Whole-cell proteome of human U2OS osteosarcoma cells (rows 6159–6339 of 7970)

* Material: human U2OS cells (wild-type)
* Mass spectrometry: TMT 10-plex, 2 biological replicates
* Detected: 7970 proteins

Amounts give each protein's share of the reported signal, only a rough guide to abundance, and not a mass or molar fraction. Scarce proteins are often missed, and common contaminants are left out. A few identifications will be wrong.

| Rank | Gene name | Accession | Name | Share (ppm) |
| --- | --- | --- | --- | --- |
| 6159 | POLB | P06746 | DNA polymerase beta | 12 |
| 6160 | STIL | Q15468 | SCL-interrupting locus protein | 12 |
| 6161 | RAB3IL1 | Q8TBN0 | Guanine nucleotide exchange factor for Rab-3A | 12 |
| 6162 | BLOC1S3 | Q6QNY0 | Biogenesis of lysosome-related organelles complex 1 subunit 3 | 12 |
| 6163 | DENND11 | A4D1U4 | DENN domain-containing protein 11 | 12 |
| 6164 | ZNF639 | Q9UID6 | Zinc finger protein 639 | 12 |
| 6165 | ANKIB1 | Q9P2G1 | Ankyrin repeat and IBR domain-containing protein 1 | 12 |
| 6166 | ALG8 | Q9BVK2 | Dolichyl pyrophosphate Glc1Man9GlcNAc2 alpha-1,3-glucosyltransferase | 12 |
| 6167 | SMIM26 | A0A096LP01 | Small integral membrane protein 26 | 12 |
| 6168 | DONSON | Q9NYP3 | Protein downstream neighbor of Son | 12 |
| 6169 | STN1 | Q9H668 | CST complex subunit STN1 | 12 |
| 6170 | SLITRK4 | Q8IW52 | SLIT and NTRK-like protein 4 | 12 |
| 6171 | FANCA | O15360 | Fanconi anemia group A protein | 12 |
| 6172 | AKT1 | P31749 | RAC-alpha serine/threonine-protein kinase | 12 |
| 6173 | RFX5 | P48382 | DNA-binding protein RFX5 | 12 |
| 6174 | ABCB8 | Q9NUT2 | Mitochondrial potassium channel ATP-binding subunit | 12 |
| 6175 | EAF1 | Q96JC9 | ELL-associated factor 1 | 12 |
| 6176 | CNNM2 | Q9H8M5 | Metal transporter CNNM2 | 12 |
| 6177 | TAF3 | Q5VWG9 | Transcription initiation factor TFIID subunit 3 | 12 |
| 6178 | FAM168B | A1KXE4 | Myelin-associated neurite-outgrowth inhibitor | 12 |
| 6179 | RAD9A | Q99638 | Cell cycle checkpoint control protein RAD9A | 12 |
| 6180 | CTSH | P09668 | Pro-cathepsin H | 12 |
| 6181 | CDS2 | O95674 | Phosphatidate cytidylyltransferase 2 | 12 |
| 6182 | CPNE8/CPNE5 | Q86YQ8 | Copine-8 | 12 |
| 6183 | DAB2IP | Q5VWQ8 | Disabled homolog 2-interacting protein | 12 |
| 6184 | TRDMT1 | O14717 | tRNA (cytosine(38)-C(5))-methyltransferase | 12 |
| 6185 | TADA1 | Q96BN2 | Transcriptional adapter 1 | 12 |
| 6186 | TUSC2 | O75896 | Tumor suppressor candidate 2 | 12 |
| 6187 | CYBRD1 | Q53TN4 | Plasma membrane ascorbate-dependent reductase CYBRD1 | 12 |
| 6188 | MID1IP1 | Q9NPA3 | Mid1-interacting protein 1 | 12 |
| 6189 | FGFR1OP2 | Q9NVK5 | FGFR1 oncogene partner 2 | 12 |
| 6190 | TXNL4B | Q9NX01 | Thioredoxin-like protein 4B | 12 |
| 6191 | XPO6 | Q96QU8 | Exportin-6 | 12 |
| 6192 | PACC1 | Q9H813 | Proton-activated chloride channel | 12 |
| 6193 | PPP1R16A | Q96I34 | Protein phosphatase 1 regulatory subunit 16A | 12 |
| 6194 | ALG6 | Q9Y672 | Dolichyl pyrophosphate Man9GlcNAc2 alpha-1,3-glucosyltransferase | 12 |
| 6195 | ITPKC | Q96DU7 | Inositol-trisphosphate 3-kinase C | 12 |
| 6196 | PLCG2 | P16885 | 1-phosphatidylinositol 4,5-bisphosphate phosphodiesterase gamma-2 | 12 |
| 6197 | CCDC120 | Q96HB5 | Coiled-coil domain-containing protein 120 | 12 |
| 6198 | DAAM1 | Q9Y4D1 | Disheveled-associated activator of morphogenesis 1 | 12 |
| 6199 | ERCC6 | Q03468 | DNA excision repair protein ERCC-6 | 12 |
| 6200 | DTNBP1 | Q96EV8 | Dysbindin | 12 |
| 6201 | SLC12A6 | Q9UHW9 | Solute carrier family 12 member 6 | 12 |
| 6202 | SUCO | Q9UBS9 | SUN domain-containing ossification factor | 12 |
| 6203 | OSBPL5 | Q9H0X9 | Oxysterol-binding protein-related protein 5 | 12 |
| 6204 | SCRN3 | Q0VDG4 | Secernin-3 | 12 |
| 6205 | RBM18 | Q96H35 | Probable RNA-binding protein 18 | 12 |
| 6206 | RASSF8 | Q8NHQ8 | Ras association domain-containing protein 8 | 12 |
| 6207 | BLOC1S5 | Q8TDH9 | Biogenesis of lysosome-related organelles complex 1 subunit 5 | 12 |
| 6208 | PPP2R3C | Q969Q6 | Serine/threonine-protein phosphatase 2A regulatory subunit B'' subunit gamma | 12 |
| 6209 | LRRC41 | Q15345 | Leucine-rich repeat-containing protein 41 | 12 |
| 6210 | KLF16 | Q9BXK1 | Krueppel-like factor 16 | 12 |
| 6211 | HOXC9 | P31274 | Homeobox protein Hox-C9 | 12 |
| 6212 | MGAT4B | Q9UQ53 | Alpha-1,3-mannosyl-glycoprotein 4-beta-N-acetylglucosaminyltransferase B | 12 |
| 6213 | MSL2 | Q9HCI7 | E3 ubiquitin-protein ligase MSL2 | 12 |
| 6214 | ING1 | Q9UK53 | Inhibitor of growth protein 1 | 12 |
| 6215 | SARAF | Q96BY9 | Store-operated calcium entry-associated regulatory factor | 12 |
| 6216 | CSRP3 | P50461 | Cysteine and glycine-rich protein 3 | 12 |
| 6217 | RIGI | O95786 | Antiviral innate immune response receptor RIG-I | 12 |
| 6218 | MED31 | Q9Y3C7 | Mediator of RNA polymerase II transcription subunit 31 | 12 |
| 6219 | ZBED4 | O75132 | Zinc finger BED domain-containing protein 4 | 12 |
| 6220 | L1RE1 | Q9UN81 | LINE-1 retrotransposable element ORF1 protein | 12 |
| 6221 | RPGR | Q92834 | X-linked retinitis pigmentosa GTPase regulator | 11 |
| 6222 | SLC25A26 | Q70HW3 | Mitochondrial S-adenosylmethionine carrier protein | 11 |
| 6223 | PGM5 | Q15124 | Phosphoglucomutase-like protein 5 | 11 |
| 6224 | EIF5A2 | Q9GZV4 | Eukaryotic translation initiation factor 5A-2 | 11 |
| 6225 | ASH1L | Q9NR48 | Histone-lysine N-methyltransferase ASH1L | 11 |
| 6226 | ZNF407 | Q9C0G0 | Zinc finger protein 407 | 11 |
| 6227 | KDM2B | Q8NHM5 | Lysine-specific demethylase 2B | 11 |
| 6228 | GTPBP2 | Q9BX10 | GTP-binding protein 2 | 11 |
| 6229 | CHST6 | Q9GZX3 | Carbohydrate sulfotransferase 6 | 11 |
| 6230 | R3HCC1L | Q7Z5L2 | Coiled-coil domain-containing protein R3HCC1L | 11 |
| 6231 | AEBP2 | Q6ZN18 | Zinc finger protein AEBP2 | 11 |
| 6232 | CIB1 | Q99828 | Calcium and integrin-binding protein 1 | 11 |
| 6233 | UQCC3 | Q6UW78 | Ubiquinol-cytochrome-c reductase complex assembly factor 3 | 11 |
| 6234 | FIG4 | Q92562 | Polyphosphoinositide phosphatase | 11 |
| 6235 | SELENOT | P62341 | Thioredoxin reductase-like selenoprotein T | 11 |
| 6236 | ATXN1 | P54253 | Ataxin-1 | 11 |
| 6237 | B4GALT4 | O60513 | Beta-1,4-galactosyltransferase 4 | 11 |
| 6238 | PRXL2C | Q7RTV5 | Peroxiredoxin-like 2C | 11 |
| 6239 | HMGN4 | O00479 | High mobility group nucleosome-binding domain-containing protein 4 | 11 |
| 6240 | ARL13B | Q3SXY8 | ADP-ribosylation factor-like protein 13B | 11 |
| 6241 | SIRT5 | Q9NXA8 | NAD-dependent protein deacylase sirtuin-5, mitochondrial | 11 |
| 6242 | GNB1L | Q9BYB4 | Guanine nucleotide-binding protein subunit beta-like protein 1 | 11 |
| 6243 | LTO1 | Q8WV07 | Protein LTO1 homolog | 11 |
| 6244 | ENO3 | P13929 | Beta-enolase | 11 |
| 6245 | CDT1 | Q9H211 | DNA replication factor Cdt1 | 11 |
| 6246 | WASHC3 | Q9Y3C0 | WASH complex subunit 3 | 11 |
| 6247 | GPS2 | Q13227 | G protein pathway suppressor 2 | 11 |
| 6248 | OTUD6B | Q8N6M0 | Deubiquitinase OTUD6B | 11 |
| 6249 | TAF1D | Q9H5J8 | TATA box-binding protein-associated factor RNA polymerase I subunit D | 11 |
| 6250 | DPH6 | Q7L8W6 | Diphthine--ammonia ligase | 11 |
| 6251 | MICOS10 | Q5TGZ0 | MICOS complex subunit MIC10 | 11 |
| 6252 | SLC38A1 | Q9H2H9 | Sodium-coupled neutral amino acid symporter 1 | 11 |
| 6253 | PRKAA2 | P54646 | 5'-AMP-activated protein kinase catalytic subunit alpha-2 | 11 |
| 6254 | URGCP | Q8TCY9 | Up-regulator of cell proliferation | 11 |
| 6255 | MCC | P23508 | Colorectal mutant cancer protein | 11 |
| 6256 | FTL | P02792 | Ferritin light chain | 11 |
| 6257 | TECPR1 | Q7Z6L1 | Tectonin beta-propeller repeat-containing protein 1 | 11 |
| 6258 | ST3GAL1 | Q11201 | CMP-N-acetylneuraminate-beta-galactosamide-alpha-2,3-sialyltransferase 1 | 11 |
| 6259 | SELENOH | Q8IZQ5 | Selenoprotein H | 11 |
| 6260 | AGPAT4 | Q9NRZ5 | 1-acyl-sn-glycerol-3-phosphate acyltransferase delta | 11 |
| 6261 | ACSS1 | Q9NUB1 | Acetyl-coenzyme A synthetase 2-like, mitochondrial | 11 |
| 6262 | KLHDC3 | Q9BQ90 | Kelch domain-containing protein 3 | 11 |
| 6263 | NR2C2AP | Q86WQ0 | Nuclear receptor 2C2-associated protein | 11 |
| 6264 | CALCOCO1 | Q9P1Z2 | Calcium-binding and coiled-coil domain-containing protein 1 | 11 |
| 6265 | METTL26 | Q96S19 | Methyltransferase-like 26 | 11 |
| 6266 | C5orf24 | Q7Z6I8 | UPF0461 protein C5orf24 | 11 |
| 6267 | DOK1 | Q99704 | Docking protein 1 | 11 |
| 6268 | CORO2B | Q9UQ03 | Coronin-2B | 11 |
| 6269 | MCM10 | Q7L590 | Protein MCM10 homolog | 11 |
| 6270 | RHOQ | P17081 | Rho-related GTP-binding protein RhoQ | 11 |
| 6271 | GGNBP2 | Q9H3C7 | Gametogenetin-binding protein 2 | 11 |
| 6272 | ANKRD50 | Q9ULJ7 | Ankyrin repeat domain-containing protein 50 | 11 |
| 6273 | CNOT8 | Q9UFF9 | CCR4-NOT transcription complex subunit 8 | 11 |
| 6274 | NOL4L | Q96MY1 | Nucleolar protein 4-like | 11 |
| 6275 | TNFRSF8 | P28908 | Tumor necrosis factor receptor superfamily member 8 | 11 |
| 6276 | MAPKAPK5 | Q8IW41 | MAP kinase-activated protein kinase 5 | 11 |
| 6277 | SHARPIN | Q9H0F6 | Sharpin | 11 |
| 6278 | SP110 | Q9HB58 | Sp110 nuclear body protein | 11 |
| 6279 | AMMECR1L | Q6DCA0 | AMMECR1-like protein | 11 |
| 6280 | EFNB1 | P98172 | Ephrin-B1 | 11 |
| 6281 | TYW5 | A2RUC4 | tRNA wybutosine-synthesizing protein 5 | 11 |
| 6282 | PCBD2 | Q9H0N5 | Pterin-4-alpha-carbinolamine dehydratase 2 | 11 |
| 6283 | WDFY3 | Q8IZQ1 | WD repeat and FYVE domain-containing protein 3 | 11 |
| 6284 | PET100 | P0DJ07 | Protein PET100 homolog, mitochondrial | 11 |
| 6285 | TINAGL1 | Q9GZM7 | Tubulointerstitial nephritis antigen-like | 11 |
| 6286 | KIF1C | O43896 | Kinesin-like protein KIF1C | 11 |
| 6287 | DERPC | P0CG12 | Decreased expression in renal and prostate cancer protein | 11 |
| 6288 | FAHD2B | Q6P2I3 | Oxaloacetate tautomerase FAHD2B, mitochondrial | 11 |
| 6289 | MON1B | Q7L1V2 | Vacuolar fusion protein MON1 homolog B | 11 |
| 6290 | RFLNB | Q8N5W9 | Refilin-B | 11 |
| 6291 | HNMT | P50135 | Histamine N-methyltransferase | 11 |
| 6292 | SMAD2 | Q15796 | Mothers against decapentaplegic homolog 2 | 11 |
| 6293 | PTPN13 | Q12923 | Tyrosine-protein phosphatase non-receptor type 13 | 11 |
| 6294 | TBPL1 | P62380 | TATA box-binding protein-like 1 | 11 |
| 6295 | NCOA4 | Q13772 | Nuclear receptor coactivator 4 | 11 |
| 6296 | ENTR1 | Q96C92 | Endosome-associated-trafficking regulator 1 | 11 |
| 6297 | C6orf47 | O95873 | Uncharacterized protein C6orf47 | 11 |
| 6298 | TRAPPC6B | Q86SZ2 | Trafficking protein particle complex subunit 6B | 11 |
| 6299 | SYT2/SYT1 | Q8N9I0 | Synaptotagmin-2 | 11 |
| 6300 | ACSS2 | Q9NR19 | Acetyl-coenzyme A synthetase, cytoplasmic | 11 |
| 6301 | CRYAB | P02511 | Alpha-crystallin B chain | 11 |
| 6302 | LRRC57 | Q8N9N7 | Leucine-rich repeat-containing protein 57 | 11 |
| 6303 | ADCK5 | Q3MIX3 | Uncharacterized aarF domain-containing protein kinase 5 | 11 |
| 6304 | PLEKHA3 | Q9HB20 | Pleckstrin homology domain-containing family A member 3 | 11 |
| 6305 | FAM168A | Q92567 | Protein FAM168A | 11 |
| 6306 | AP5Z1 | O43299 | AP-5 complex subunit zeta-1 | 11 |
| 6307 | PDLIM1 | O00151 | PDZ and LIM domain protein 1 | 11 |
| 6308 | MCL1 | Q07820 | Induced myeloid leukemia cell differentiation protein Mcl-1 | 11 |
| 6309 | CDK10 | Q15131 | Cyclin-dependent kinase 10 | 11 |
| 6310 | CARD8 | Q9Y2G2 | Caspase recruitment domain-containing protein 8 | 11 |
| 6311 | ATXN7L3B | Q96GX2 | Ataxin-7-like protein 3B | 11 |
| 6312 | SLC34A3/SLC34A1 | Q8N130 | Sodium-dependent phosphate transport protein 2C | 11 |
| 6313 | DNMT3B | Q9UBC3 | DNA (cytosine-5)-methyltransferase 3B | 11 |
| 6314 | ZNF800 | Q2TB10 | Zinc finger protein 800 | 11 |
| 6315 | ATAD5 | Q96QE3 | ATPase family AAA domain-containing protein 5 | 11 |
| 6316 | FHIP2B | Q86V87 | FHF complex subunit HOOK-interacting protein 2B | 11 |
| 6317 | HSD17B8 | Q92506 | (3R)-3-hydroxyacyl-CoA dehydrogenase | 11 |
| 6318 | PEDS1 | A5PLL7 | Plasmanylethanolamine desaturase 1 | 11 |
| 6319 | EXT1 | Q16394 | Exostosin-1 | 11 |
| 6320 | MMAB | Q96EY8 | Corrinoid adenosyltransferase MMAB | 11 |
| 6321 | ACOT8 | O14734 | Acyl-coenzyme A thioesterase 8 | 11 |
| 6322 | ZNHIT3 | Q15649 | Zinc finger HIT domain-containing protein 3 | 11 |
| 6323 | PIK3CB | P42338 | Phosphatidylinositol 4,5-bisphosphate 3-kinase catalytic subunit beta isoform | 11 |
| 6324 | IGSF8 | Q969P0 | Immunoglobulin superfamily member 8 | 11 |
| 6325 | MGST1 | P10620 | Microsomal glutathione S-transferase 1 | 11 |
| 6326 | RAB29 | O14966 | Ras-related protein Rab-7L1 | 11 |
| 6327 | ZFAND2B | Q8WV99 | AN1-type zinc finger protein 2B | 11 |
| 6328 | CDK11A | Q9UQ88 | Cyclin-dependent kinase 11A | 11 |
| 6329 | MPV17L2 | Q567V2 | Mpv17-like protein 2 | 11 |
| 6330 | AP1S3 | Q96PC3 | AP-1 complex subunit sigma-3 | 11 |
| 6331 | SYVN1 | Q86TM6 | E3 ubiquitin-protein ligase synoviolin | 11 |
| 6332 | DENND10/DENND10P1 | Q8TCE6 | DENN domain-containing protein 10 | 11 |
| 6333 | COL5A2 | P05997 | Collagen alpha-2(V) chain | 11 |
| 6334 | PHF2 | O75151 | Lysine-specific demethylase PHF2 | 11 |
| 6335 | BRMS1L | Q5PSV4 | Breast cancer metastasis-suppressor 1-like protein | 10 |
| 6336 | GLT8D1 | Q68CQ7 | Glycosyltransferase 8 domain-containing protein 1 | 10 |
| 6337 | ARL14EP | Q8N8R7 | ARL14 effector protein | 10 |
| 6338 | TADA3 | O75528 | Transcriptional adapter 3 | 10 |
| 6339 | TLE5 | Q08117 | TLE family member 5 | 10 |